Lumichrome

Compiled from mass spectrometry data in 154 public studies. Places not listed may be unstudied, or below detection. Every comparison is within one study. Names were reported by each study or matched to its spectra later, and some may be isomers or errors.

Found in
- feces (Mus musculus); 19 studies
- liver (Mus musculus); 9 studies
- feces (Homo sapiens); 7 studies
- cultured cells (Escherichia coli); 5 studies
- coastal seawater (microbial community); 4 studies
- feces (Acinonyx jubatus); 3 studies
- cultured cells (Bacillus subtilis); 3 studies
- kidney (Mus musculus); 3 studies
- blood serum (Mus musculus); 3 studies
- feces (Rattus norvegicus); 3 studies
- cultured cells (Synechococcus elongatus); 3 studies
- seawater (microbial community); 3 studies
- egg white (Gallus gallus); 2 studies
- blood plasma (Homo sapiens); 2 studies
- urine (Homo sapiens); 2 studies
- leaf (Lactuca sativa); 2 studies
- lung (Mus musculus); 2 studies
- cultured cells (Streptomyces coelicolor); 2 studies
- cultured cells (Actinomycetales); 1 study
- cultured cells (Amycolatopsis); 1 study
- cultured cells (Amycolatopsis japonicum); 1 study
- bile (Animalia); 1 study
- honey (Apis mellifera); 1 study
- seedling (Arabidopsis thaliana); 1 study
- shoot (Arabidopsis thaliana); 1 study
- cultured cells (Aspergillus section Flavi); 1 study
- cultured cells (Bacillus amyloliquefaciens); 1 study
- cultured cells (Bacillus simplex); 1 study
- cultured cells (Bacteria); 1 study
- silkworm (Bombyx mori); 1 study
- chocolate milk (Bos taurus with Theobroma cacao); 1 study
- milk (Bos taurus); 1 study
- beef (Bos taurus); 1 study
- low-fat milk (Bos taurus); 1 study
- yogurt (Bos taurus); 1 study
- hypocotyl explant (Brassica napus); 1 study
- cultured cells (Burkholderia sp.); 1 study
- cultured cells (Calothrix sp.); 1 study
- blood plasma (Capra hircus); 1 study
- milk (Capra hircus); 1 study
- cultured cells (Chlorogloeopsis fritschii); 1 study
- algal tissue (Chondrus crispus); 1 study
- radicle (Cucumis melo); 1 study
- plant tissue (Cucurbita moschata); 1 study
- larva (Danio rerio); 1 study
- brain (Danio rerio); 1 study
- eye (Danio rerio); 1 study
- fin (Danio rerio); 1 study
- heart (Danio rerio); 1 study
- intestine (Danio rerio); 1 study
- liver (Danio rerio); 1 study
- muscle (Danio rerio); 1 study
- blood serum (Danio rerio); 1 study
- algal tissue (Dasysiphonia japonica); 1 study
- cultured cells (Desmonostoc sp. PCC 7906); 1 study
- cultured cells (Epicoccum nigrum); 1 study
- fruit (Eriobotrya japonica); 1 study
- cultured cells (Erwinia endophytica); 1 study
- cultured cells (Fischerella muscicola); 1 study
- soy-based feed (Glycine max); 1 study
- stool (Homo sapiens with Rattus norvegicus); 1 study
- breast milk (Homo sapiens); 1 study
- milk (Homo sapiens); 1 study
- pancreas (Homo sapiens); 1 study
- melanoma cells (Homo sapiens); 1 study
- sputum (Homo sapiens); 1 study
- fibroblasts (Homo sapiens); 1 study
- BeWo cells (Homo sapiens); 1 study
- HOG cells (Homo sapiens); 1 study
- blood (Homo sapiens); 1 study
- HT-1080 cells (Homo sapiens); 1 study
- clear cell renal cell carcinoma (Homo sapiens); 1 study
- kidney (Homo sapiens); 1 study
- lettuce (Lactuca sativa); 1 study
- plant tissue (Lygodium japonicum); 1 study
- liver (Macaca fascicularis); 1 study
- hepatic portal vein serum (Macaca fascicularis); 1 study
- several tissues (Marchantia polymorpha); 1 study
- gut (Mesocricetus auratus); 1 study
- liver (Mesocricetus auratus); 1 study
- mesenteric lymph node (Mus musculus); 1 study
- small intestine (Mus musculus); 1 study
- brown adipose tissue (Mus musculus); 1 study
- cecum (Mus musculus); 1 study
- duodenum (Mus musculus); 1 study
- ileum (Mus musculus); 1 study
- jejunum (Mus musculus); 1 study
- pancreas (Mus musculus); 1 study
- muscle (Mus musculus); 1 study
- large intestine (Mus musculus); 1 study
- glioblastoma neurospheres (Mus musculus); 1 study
- cecal contents (Mus musculus with Bacteroides thetaiotaomicron); 1 study
- cecal contents (Mus musculus with Clostridium sporogenes); 1 study
- feces (Mus musculus with Bacteroides thetaiotaomicron); 1 study
- feces (Mus musculus with Clostridium sporogenes); 1 study
- blood serum (Mus musculus with Bacteroides thetaiotaomicron with Collinsella aerofaciens with Eubacterium rectale with Parabacteroides distasonis with Edwardsiella tarda); 1 study
- blood serum (Mus musculus with Bacteroides thetaiotaomicron with Collinsella aerofaciens with Eubacterium rectale with Parabacteroides distasonis with Edwardsiella tarda with Clostridium sporogenes); 1 study
- blood serum (Mus musculus with Bacteroides thetaiotaomicron); 1 study
- blood serum (Mus musculus with Clostridium sporogenes); 1 study
- urine (Mus musculus); 1 study
- urine (Mus musculus with Bacteroides thetaiotaomicron with Collinsella aerofaciens with Eubacterium rectale with Parabacteroides distasonis with Edwardsiella tarda); 1 study
- urine (Mus musculus with Bacteroides thetaiotaomicron with Collinsella aerofaciens with Eubacterium rectale with Parabacteroides distasonis with Edwardsiella tarda with Clostridium sporogenes); 1 study
- urine (Mus musculus with Bacteroides thetaiotaomicron); 1 study
- urine (Mus musculus with Clostridium sporogenes); 1 study
- hypothalamus neurons (Mus musculus); 1 study
- extensor digitorum longus muscle (Mus musculus); 1 study
- soleus muscle (Mus musculus); 1 study
- several tissues (Nephrolepis auriculata); 1 study
- cultured cells (Nodularia sphaerocarpa); 1 study
- cultured cells (Nostoc punctiforme); 1 study
- leaf (Oryza sativa); 1 study
- mixed tissues (Oryza sativa); 1 study
- cultured cells (Penicillium sp.); 1 study
- cultured cells (Phaeodactylum tricornutum); 1 study
- cultured cells (Phormidium molle); 1 study
- cultured cells (Pleurocapsa sp. PCC 7327); 1 study
- leaf (Populus tremula x Populus tremuloides); 1 study
- cultured cells (Pseudo-nitzschia cuspidata); 1 study
- cultured cells (Pseudomonas aeruginosa); 1 study
- cultured cells (Pseudomonas baetica); 1 study
- cultured cells (Pseudomonas chlororaphis); 1 study
- cultured cells (Pseudomonas chlororaphis with Bacillus subtilis); 1 study
- cultured cells (Pseudomonas donghuensis); 1 study
- cultured cells (Pseudomonas fluorescens); 1 study
- cultured cells (Pseudomonas frederiksbergensis); 1 study
- cultured cells (Pseudomonas monteilii); 1 study
- cultured cells (Pseudomonas plecoglossicida); 1 study
- cultured cells (Pseudomonas putida); 1 study
- cultured cells (Pseudomonas sp.); 1 study
- cultured cells (Pseudomonas sp. with Bacillus subtilis); 1 study
- cultured cells (Pseudomonas vranovensis); 1 study
- cultured cells (Rahnella aquatilis); 1 study
- cecum (Rattus norvegicus); 1 study
- cecal contents (Rattus norvegicus); 1 study
- amniotic fluid (Rattus norvegicus); 1 study
- blood plasma (Rattus norvegicus); 1 study
- adult female worms (Schistosoma mansoni); 1 study
- ovary (Solanum lycopersicum); 1 study
- fruit endocarp (Solanum lycopersicum); 1 study
- fruit mesocarp (Solanum lycopersicum); 1 study
- fruit placenta (Solanum lycopersicum); 1 study
- seed (Solanum lycopersicum); 1 study
- seedling (Solanum lycopersicum); 1 study
- fruit skin (Solanum lycopersicum); 1 study
- tuber skin (Solanum tuberosum with Colletotrichum coccodes); 1 study
- root (Sorghum bicolor); 1 study
- whole animal (Squamata); 1 study
- cultured cells (Stanieria cyanosphaera); 1 study
- cultured cells (Synechococcus sp. PCC 7502); 1 study
- cultured cells (Synechocystis sp.); 1 study
- ant refuse (Trachymyrmex septentrionalis); 1 study
- cultured cells (Trichormus variabilis); 1 study
- several tissues (Triticum aestivum); 1 study
- bread (Triticum aestivum); 1 study
- flour (Triticum aestivum); 1 study
- flour (Triticum durum); 1 study
- cultured cells (Vibrio cholerae); 1 study
- cultured cells (Yokenella regensburgei); 1 study
- plant tissue (Zea mays); 1 study
- several tissues (Zea mays); 1 study
- algae (algae (species not stated)); 1 study
- ocean sediment (microbial community); 1 study
- river water (microbial community); 1 study
- sea surface microlayer (microbial community); 1 study
- sewage sludge (microbial community); 1 study
- kelp forest seawater (microbial community); 1 study
- gut microbiome (microbial community); 1 study
- feces (microbial community with Mus musculus); 1 study
- open ocean seawater (microbial community); 1 study
- eutrophic fishpond (microbial community); 1 study
- seawater dissolved organic matter (microbial community); 1 study
- feces (microbial community with Homo sapiens); 1 study
- red tide seawater (microbial community); 1 study
- yogurt (food fermentation metagenome); 1 study
- bird supplement (food metagenome); 1 study
- crostini bread (food metagenome); 1 study
- infant formula (food metagenome); 1 study
- prepared food (food metagenome); 1 study
- cooked mushrooms (food metagenome); 1 study
- cooked pork (food metagenome); 1 study
- vegetable curry (food metagenome); 1 study
- cultured cells (fungal symbiont); 1 study
- food (various food source organisms); 1 study

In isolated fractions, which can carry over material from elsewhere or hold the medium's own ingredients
- cultured cells, culture medium (Synechococcus elongatus); 2 studies
- coastal seawater, dissolved organic matter (microbial community); 2 studies
- culture medium (Caenorhabditis elegans); 1 study
- cultured cells, culture medium (Calothrix sp.); 1 study
- cultured cells, culture medium (Chlorogloeopsis fritschii); 1 study
- cultured cells, culture medium (Desmonostoc sp. PCC 7906); 1 study
- cultured cells, culture medium (Fischerella muscicola); 1 study
- BeWo cells, culture medium (Homo sapiens); 1 study
- cultured cells, culture medium (Leptolyngbya boryana); 1 study
- cultured cells, culture medium (Mastigocladus laminosus); 1 study
- culture medium (Mus musculus); 1 study
- cultured cells, culture medium (Nodularia sphaerocarpa); 1 study
- cultured cells, culture medium (Nostoc punctiforme); 1 study
- cultured cells, culture medium (Nostoc sp. PCC 7120); 1 study
- cultured cells, culture medium (Oscillatoria acuminata); 1 study
- cultured cells, culture medium (Phaeodactylum tricornutum); 1 study
- cultured cells, culture medium (Phormidium molle); 1 study
- cultured cells, culture medium (Pseudo-nitzschia delicatissima); 1 study
- cultured cells, culture medium (Pseudo-nitzschia galaxiae); 1 study
- cultured cells, culture medium (Pseudo-nitzschia multiseries); 1 study
- cultured cells, culture medium (Pseudo-nitzschia subpacifica); 1 study
- cultured cells, culture medium (Stanieria cyanosphaera); 1 study
- cultured cells, culture medium (Synechococcus sp.); 1 study
- cultured cells, culture medium (Synechocystis sp.); 1 study
- cultured cells, culture medium (Tolypothrix tenuis); 1 study
- cultured cells, culture medium (Trichormus variabilis); 1 study
- seawater, dissolved organic matter (microbial community); 1 study
- stromatolite barrage pool water, dissolved organic matter (microbial community); 1 study

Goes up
- antimicrobials vs untreated control, in serum of adult zebrafish: 4.1× (n=8)
- conventional microbiota vs germ-free, in cecal contents of adult male Swiss Webster mice: 33× (n=3)
- Bacteroides thetaiotaomicron mono-colonization vs germ-free, in cecal contents of adult male Swiss Webster mice: 5.9× (n=4)
- Clostridium sporogenes mono-colonization vs germ-free, in cecal contents of adult male Swiss Webster mice: 3.1× (n=4)
- 12 days vs 0 days after inoculation, in spent medium from axenic Phaeodactylum tricornutum cultures: 110× (n=4)
- conventional microbiota vs germ-free, in feces of adult male Swiss Webster mice: 24× (n=3)
- Bacteroides thetaiotaomicron mono-colonization vs germ-free, in feces of adult male Swiss Webster mice: 5.4× (n=4)
- Clostridium sporogenes mono-colonization vs germ-free, in feces of adult male Swiss Webster mice: 4.6× (n=4)
- conventional microbiota vs germ-free, in urine of adult male Swiss Webster mice: 2.3× (n=3)

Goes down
- six-member bacterial community vs germ-free, in serum of adult male Swiss Webster mice: 1.7× (n=5)
- last week before death vs more than 12 weeks before death, in urine of patients with lung cancer: 1.9× (n=26)